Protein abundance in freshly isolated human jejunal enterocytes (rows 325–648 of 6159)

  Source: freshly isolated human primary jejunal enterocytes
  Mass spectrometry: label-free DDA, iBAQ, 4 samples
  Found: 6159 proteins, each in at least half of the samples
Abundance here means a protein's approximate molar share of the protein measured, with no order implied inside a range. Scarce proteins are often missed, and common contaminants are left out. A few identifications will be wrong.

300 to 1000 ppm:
Symbol,Description
ABHD14B,Putative protein-lysine deacylase ABHD14B
ACO1,Cytoplasmic aconitate hydratase
Actr2,Actin-related protein 2
ACY3,N-acyl-aromatic-L-amino acid amidohydrolase (carboxylate-forming)
ADH4,All-trans-retinol dehydrogenase [NAD(+)] ADH4
ADH5,Alcohol dehydrogenase class-3
AK3,"GTP:AMP phosphotransferase AK3, mitochondrial"
ALDH16A1,Aldehyde dehydrogenase family 16 member A1
ALDH18A1,Delta-1-pyrroline-5-carboxylate synthase
ALDH3A2,Aldehyde dehydrogenase family 3 member A2
ALDH6A1,"Methylmalonate-semialdehyde/malonate-semialdehyde dehydrogenase [acylating], mitochondrial"
ANXA13,Annexin A13
ANXA5,Annexin A5
ARL1,ADP-ribosylation factor-like protein 1
ARPC2,Actin-related protein 2/3 complex subunit 2
Arpc4,Actin-related protein 2/3 complex subunit 4
BCL2L15,Bcl-2-like protein 15
BLVRB,Flavin reductase (NADPH)
CALR,Calreticulin
CAPN1,Calpain-1 catalytic subunit
CAPNS1,Calpain small subunit 1
CAPZA1,F-actin-capping protein subunit alpha-1
CAPZB,F-actin-capping protein subunit beta
CCDC120,Coiled-coil domain-containing protein 120
CCT2,T-complex protein 1 subunit beta
CDH17,Cadherin-17
CHP1,Calcineurin B homologous protein 1
CISD1,CDGSH iron-sulfur domain-containing protein 1
CLCA1,Calcium-activated chloride channel regulator 1
CLDN3,Claudin-3
COPB2,Coatomer subunit beta'
Copz1,Coatomer subunit zeta-1
CPT1A,"Carnitine O-palmitoyltransferase 1, liver isoform"
CPT2,"Carnitine O-palmitoyltransferase 2, mitochondrial"
CRIP1,Cysteine-rich protein 1
CRYZ,Quinone oxidoreductase
CTNNB1,Catenin beta-1
CTSZ,Cathepsin Z
CYB5R3,NADH-cytochrome b5 reductase 3
CYC1,"Cytochrome c1, heme protein, mitochondrial"
CYP27A1,"Sterol 26-hydroxylase, mitochondrial"
CYP2S1,Cytochrome P450 2S1
DDOST,Dolichyl-diphosphooligosaccharide--protein glycosyltransferase 48 kDa subunit
DDT/DDTL,D-dopachrome decarboxylase
DDX39B,Spliceosome RNA helicase DDX39B
DERL1,Derlin-1
DLD,"Dihydrolipoyl dehydrogenase, mitochondrial"
DNPEP,Aspartyl aminopeptidase
EBP,"3-beta-hydroxysteroid-Delta(8),Delta(7)-isomerase"
ECHDC2,"Enoyl-CoA hydratase domain-containing protein 2, mitochondrial"
ECI2,Enoyl-CoA delta isomerase 2
EEF1B2,Elongation factor 1-beta
EHHADH,Peroxisomal bifunctional enzyme
Eif4a1,Eukaryotic initiation factor 4A-I
EIF6,Eukaryotic translation initiation factor 6
ENTPD5,Nucleoside diphosphate phosphatase ENTPD5
EPHX1,Epoxide hydrolase 1
ERH,Enhancer of rudimentary homolog
ESD,S-formylglutathione hydrolase
ETFDH,"Electron transfer flavoprotein-ubiquinone oxidoreductase, mitochondrial"
Ewsr1,RNA-binding protein EWS
FAHD1,"Oxaloacetate tautomerase FAHD1, mitochondrial"
Fau,Ubiquitin-like FUBI-ribosomal protein eS30 fusion protein
FLNB,Filamin-B
GFPT1,Glutamine--fructose-6-phosphate aminotransferase [isomerizing] 1
GLO1,Lactoylglutathione lyase
GLOD4,Glyoxalase domain-containing protein 4
GLRX5,"Glutaredoxin-related protein 5, mitochondrial"
GMFB,Glia maturation factor beta
GNAI2,Guanine nucleotide-binding protein G(i) subunit alpha-2
Gnb1,Guanine nucleotide-binding protein G(I)/G(S)/G(T) subunit beta-1
GOT1,"Aspartate aminotransferase, cytoplasmic"
GOT2,"Aspartate aminotransferase, mitochondrial"
GPX1,Glutathione peroxidase 1
GSR,"Glutathione reductase, mitochondrial"
GZMA,Granzyme A
H2AX/H2AC1,Histone H2AX
H3-7,Histone H3-7
HDGF,Hepatoma-derived growth factor
HDHD3,Haloacid dehalogenase-like hydrolase domain-containing protein 3
HIBADH,"3-hydroxyisobutyrate dehydrogenase, mitochondrial"
HIGD1A,"HIG1 domain family member 1A, mitochondrial"
HKDC1,Hexokinase HKDC1
HLA-A,"HLA class I histocompatibility antigen, A alpha chain"
HLA-DRA,"HLA class II histocompatibility antigen, DR alpha chain"
HMGCL,"Hydroxymethylglutaryl-CoA lyase, mitochondrial"
HMOX1,Heme oxygenase 1
Hnrnpa1,Heterogeneous nuclear ribonucleoprotein A1
HNRNPH3,Heterogeneous nuclear ribonucleoprotein H3
HNRNPM,Heterogeneous nuclear ribonucleoprotein M
HNRNPU,Heterogeneous nuclear ribonucleoprotein U
HSDL2,Hydroxysteroid dehydrogenase-like protein 2
HSPA1B/HSPA1A,Heat shock 70 kDa protein 1B
HSPA9,"Stress-70 protein, mitochondrial"
IDH2,"Isocitrate dehydrogenase [NADP], mitochondrial"
IDH3A,"Isocitrate dehydrogenase [NAD] subunit alpha, mitochondrial"
IER3IP1,Immediate early response 3-interacting protein 1
ILVBL,2-hydroxyacyl-CoA lyase 2
IMMT,MICOS complex subunit MIC60
ISOC1,Isochorismatase domain-containing protein 1
JUP,Junction plakoglobin
KGD4,Alpha-ketoglutarate dehydrogenase component 4
LAP3,Cytosol aminopeptidase
LASP1,LIM and SH3 domain protein 1
LCT,Lactase/phlorizin hydrolase
LETM1,Mitochondrial proton/calcium exchanger protein
LMAN2,Vesicular integral-membrane protein VIP36
LMNA,Prelamin-A/C
LRRC59,Leucine-rich repeat-containing protein 59
LYPLA1,Acyl-protein thioesterase 1
MACROH2A1,Core histone macro-H2A.1
MCU,"Calcium uniporter protein, mitochondrial"
MGST3,"Glutathione S-transferase 3, mitochondrial"
MISP,Mitotic interactor and substrate of PLK1
MLEC,Malectin
MME,Neprilysin
MRPL12,Large ribosomal subunit protein bL12m
MRPL43,Large ribosomal subunit protein mL43
MT-CO1,Cytochrome c oxidase subunit 1
MT-ND1,NADH-ubiquinone oxidoreductase chain 1
MTARC2,Mitochondrial amidoxime reducing component 2
MVP,Major vault protein
MYH9,Myosin-9
MYO1A,Unconventional myosin-Ia
NDUFA10,"NADH dehydrogenase [ubiquinone] 1 alpha subcomplex subunit 10, mitochondrial"
NDUFA8,NADH dehydrogenase [ubiquinone] 1 alpha subcomplex subunit 8
NDUFB3,NADH dehydrogenase [ubiquinone] 1 beta subcomplex subunit 3
NDUFS1,"NADH-ubiquinone oxidoreductase 75 kDa subunit, mitochondrial"
NDUFS7,"NADH dehydrogenase [ubiquinone] iron-sulfur protein 7, mitochondrial"
NDUFV1,"NADH dehydrogenase [ubiquinone] flavoprotein 1, mitochondrial"
NDUFV2,"NADH dehydrogenase [ubiquinone] flavoprotein 2, mitochondrial"
NIPSNAP1,Protein NipSnap homolog 1
NME2/NME2P1,Nucleoside diphosphate kinase B
NPM1,Nucleophosmin
PDIA4,Protein disulfide-isomerase A4
PDLIM1,PDZ and LIM domain protein 1
PDLIM2,PDZ and LIM domain protein 2
PGLS,6-phosphogluconolactonase
PGM1,Phosphoglucomutase-1
PLGRKT,Plasminogen receptor (KT)
PNPLA2,Patatin-like phospholipase domain-containing protein 2
POR,NADPH--cytochrome P450 reductase
PPA1,Inorganic pyrophosphatase
PPA2,"Inorganic pyrophosphatase 2, mitochondrial"
PPP2R1A,Serine/threonine-protein phosphatase 2A 65 kDa regulatory subunit A alpha isoform
PRKCSH,Glucosidase 2 subunit beta
PRRC1,Protein PRRC1
PSMA4,Proteasome subunit alpha type-4
Psma5,Proteasome subunit alpha type-5
PSMA6,Proteasome subunit alpha type-6
PSMA7,Proteasome subunit alpha type-7
PSMB10,Proteasome subunit beta type-10
PTBP1,Polypyrimidine tract-binding protein 1
Ptges3,Prostaglandin E synthase 3
PYCARD,Apoptosis-associated speck-like protein containing a CARD
Rab14,Ras-related protein Rab-14
Ran,GTP-binding nuclear protein Ran
RBMX,"RNA-binding motif protein, X chromosome"
RNH1,Ribonuclease inhibitor
RNPEP,Aminopeptidase B
RPL10,Large ribosomal subunit protein uL16
Rpl11,Large ribosomal subunit protein uL5
Rpl12,Large ribosomal subunit protein uL11
RPL18A,Large ribosomal subunit protein eL20
Rpl23,Large ribosomal subunit protein uL14
Rpl23a,Large ribosomal subunit protein uL23
RPL4,Large ribosomal subunit protein uL4
RPL6,Large ribosomal subunit protein eL6
RPL7,Large ribosomal subunit protein uL30
RPL7A,Large ribosomal subunit protein eL8
RPLP0/RPLP0P6,Large ribosomal subunit protein uL10
RPN1,Dolichyl-diphosphooligosaccharide--protein glycosyltransferase subunit 1
RPN2,Dolichyl-diphosphooligosaccharide--protein glycosyltransferase subunit 2
Rps11,Small ribosomal subunit protein uS17
Rps12,Small ribosomal subunit protein eS12
Rps17,Small ribosomal subunit protein eS17
RPS19,Small ribosomal subunit protein eS19
RPS2,Small ribosomal subunit protein uS5
Rps28,Small ribosomal subunit protein eS28
RPS4X,"Small ribosomal subunit protein eS4, X isoform"
Rps7,Small ribosomal subunit protein eS7
Rps8,Small ribosomal subunit protein eS8
Rps9,Small ribosomal subunit protein uS4
S100A6,Protein S100-A6
SEC22B,Vesicle-trafficking protein SEC22b
SEC24A,Protein transport protein Sec24A
SEC24D,Protein transport protein Sec24D
SEC31A,Protein transport protein Sec31A
SLC25A11,Mitochondrial 2-oxoglutarate/malate carrier protein
SLC25A24,Mitochondrial adenyl nucleotide antiporter SLC25A24
SNRPG/SNRPGP15,Small nuclear ribonucleoprotein G
SOD2,"Superoxide dismutase [Mn], mitochondrial"
SORD,Sorbitol dehydrogenase
SPR,Sepiapterin reductase
Srsf1,Serine/arginine-rich splicing factor 1
SSR1,Translocon-associated protein subunit alpha
STOML2,"Stomatin-like protein 2, mitochondrial"
SUCLA2,"Succinate--CoA ligase [ADP-forming] subunit beta, mitochondrial"
SULT1B1,Sulfotransferase 1B1
Sumo2,Small ubiquitin-related modifier 2
SYNJ2BP,Synaptojanin-2-binding protein
TALDO1,Transaldolase
TMED7,Transmembrane emp24 domain-containing protein 7
TMEM33,Transmembrane protein 33
TPM3,Tropomyosin alpha-3 chain
TPM4,Tropomyosin alpha-4 chain
TSPO,Translocator protein
TTC38,Tetratricopeptide repeat protein 38
Tubb5,Tubulin beta-5 chain
TUBB8/TUBB8B,Tubulin beta-8 chain
TXNDC17,Thioredoxin domain-containing protein 17
TYMP,Thymidine phosphorylase
U2af1,Splicing factor U2AF 35 kDa subunit
UGDH,UDP-glucose 6-dehydrogenase
UGT1A6,UDP-glucuronosyltransferase 1A6
UQCR10,Cytochrome b-c1 complex subunit 9
UQCRFS1,"Cytochrome b-c1 complex subunit Rieske, mitochondrial"
Vcp,Transitional endoplasmic reticulum ATPase
VDAC3,Non-selective voltage-gated ion channel VDAC3
VIM,Vimentin
WDR1,WD repeat-containing protein 1
XPNPEP1,Xaa-Pro aminopeptidase 1
YBX1,Y-box-binding protein 1
Ywhag,14-3-3 protein gamma
YWHAQ,14-3-3 protein theta

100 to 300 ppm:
Gene,Protein name
ABAT,"4-aminobutyrate aminotransferase, mitochondrial"
ABHD6,Monoacylglycerol lipase ABHD6
ABRACL,Costars family protein ABRACL
ACSF2,"Medium-chain acyl-CoA ligase ACSF2, mitochondrial"
AFG3L2,Mitochondrial inner membrane m-AAA protease component AFG3L2
AHCY,Adenosylhomocysteinase
ALDH7A1,Alpha-aminoadipic semialdehyde dehydrogenase
ANP32A,Acidic leucine-rich nuclear phosphoprotein 32 family member A
APEX1,DNA repair nuclease/redox regulator APEX1
APOA1,Apolipoprotein A-I
ARCN1,Coatomer subunit delta
Arf6,ADP-ribosylation factor 6
ARPC5,Actin-related protein 2/3 complex subunit 5
ATP2A2,Sarcoplasmic/endoplasmic reticulum calcium ATPase 2
ATP6V0C,V-type proton ATPase 16 kDa proteolipid subunit c
BPNT1,"3'(2'),5'-bisphosphate nucleotidase 1"
CCT3,T-complex protein 1 subunit gamma
CCT5,T-complex protein 1 subunit epsilon
CCT7,T-complex protein 1 subunit eta
CCT8,T-complex protein 1 subunit theta
CDH1,Cadherin-1
CHCHD2/CHCHD2P9,Coiled-coil-helix-coiled-coil-helix domain-containing protein 2
CLDN4,Claudin-4
Cltb,Clathrin light chain B
COPE,Coatomer subunit epsilon
COPG1,Coatomer subunit gamma-1
COQ9,"Ubiquinone biosynthesis protein COQ9, mitochondrial"
CRAT,Carnitine O-acetyltransferase
CTNND1,Catenin delta-1
CYP4F2,Cytochrome P450 4F2
DDAH1,"N(G),N(G)-dimethylarginine dimethylaminohydrolase 1"
EFHD2,EF-hand domain-containing protein D2
EPCAM,Epithelial cell adhesion molecule
GALM,Galactose mutarotase
GDPD3,Lysophospholipase D GDPD3
GK/GK3,Glycerol kinase
GNA11,Guanine nucleotide-binding protein subunit alpha-11
GNG12,Guanine nucleotide-binding protein G(I)/G(S)/G(O) subunit gamma-12
GORASP2,Golgi reassembly-stacking protein 2
GPT,Alanine aminotransferase 1
GRHPR,Glyoxylate reductase/hydroxypyruvate reductase
HSD11B2,11-beta-hydroxysteroid dehydrogenase type 2
HTATIP2,Protein HTATIP2
LIPA,Lysosomal acid lipase/cholesteryl ester hydrolase
LMNB1,Lamin-B1
Lsm3,U6 snRNA-associated Sm-like protein LSm3
ME2,"NAD-dependent malic enzyme, mitochondrial"
MOGS,Mannosyl-oligosaccharide glucosidase
MPP1,55 kDa erythrocyte membrane protein
NCL,Nucleolin
NDUFA12,NADH dehydrogenase [ubiquinone] 1 alpha subcomplex subunit 12
NDUFA7,NADH dehydrogenase [ubiquinone] 1 alpha subcomplex subunit 7
NDUFB1,NADH dehydrogenase [ubiquinone] 1 beta subcomplex subunit 1
NDUFB9,NADH dehydrogenase [ubiquinone] 1 beta subcomplex subunit 9
NIPSNAP3A,Protein NipSnap homolog 3A
NNT,"NAD(P) transhydrogenase, mitochondrial"
OCIAD2,OCIA domain-containing protein 2
PDCD6IP,Programmed cell death 6-interacting protein
PDHA1,"Pyruvate dehydrogenase E1 component subunit alpha, somatic form, mitochondrial"
PFKL,"ATP-dependent 6-phosphofructokinase, liver type"
PFKP,"ATP-dependent 6-phosphofructokinase, platelet type"
PGRMC1,Membrane-associated progesterone receptor component 1
PLEC,Plectin
PSMA1,Proteasome subunit alpha type-1
PSMA3,Proteasome subunit alpha type-3
RAB18,Ras-related protein Rab-18
RAB1B,Ras-related protein Rab-1B
RAD23B,UV excision repair protein RAD23 homolog B
RBM14,RNA-binding protein 14
RMDN3,Regulator of microtubule dynamics protein 3
RPL13A,Large ribosomal subunit protein uL13
RPL18,Large ribosomal subunit protein eL18
Rpl24,Large ribosomal subunit protein eL24
Rpl30,Large ribosomal subunit protein eL30
RPL5,Large ribosomal subunit protein uL18
RPS3A,Small ribosomal subunit protein eS1
SCIN,Scinderin
SFPQ,"Splicing factor, proline- and glutamine-rich"
SFXN1,Sideroflexin-1
SHPK,Sedoheptulokinase
SLC25A13,"Electrogenic aspartate/glutamate antiporter SLC25A13, mitochondrial"
SLC39A4,Zinc transporter ZIP4
SLIRP,"SRA stem-loop-interacting RNA-binding protein, mitochondrial"
Snrpd1,Small nuclear ribonucleoprotein Sm D1
Snrpf,Small nuclear ribonucleoprotein F
SRP72,Signal recognition particle subunit SRP72
SRSF7,Serine/arginine-rich splicing factor 7
SYNGR2,Synaptogyrin-2
TCP1,T-complex protein 1 subunit alpha
TECR,Very-long-chain enoyl-CoA reductase
Tubb2b,Tubulin beta-2B chain
UBE2D3,Ubiquitin-conjugating enzyme E2 D3
UBE2N,Ubiquitin-conjugating enzyme E2 N
Ufm1,Ubiquitin-fold modifier 1
UGT2A3,UDP-glucuronosyltransferase 2A3
UGT2B7,UDP-glucuronosyltransferase 2B7
VAPA,Vesicle-associated membrane protein-associated protein A
XPNPEP2,Xaa-Pro aminopeptidase 2
XRCC6,X-ray repair cross-complementing protein 6